**BT_2507 Uncharacterized protein, Bacteroides thetaiotaomicron**

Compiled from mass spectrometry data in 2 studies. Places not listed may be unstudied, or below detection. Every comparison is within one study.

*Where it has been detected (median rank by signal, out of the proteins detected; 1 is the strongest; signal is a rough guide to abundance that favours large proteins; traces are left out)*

* cultured cells — no. 1300 of 2000 (1 study)
* cultured cells (Bacteroides thetaiotaomicron with Agathobacter rectalis) — no. 1300 of 2000 (1 study)

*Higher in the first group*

* Bacteroides thetaiotaomicron VPI-5482 cultures in minimal medium; egg-white protein vs glucose as sole carbon source: quantified only in Egg white (n=3)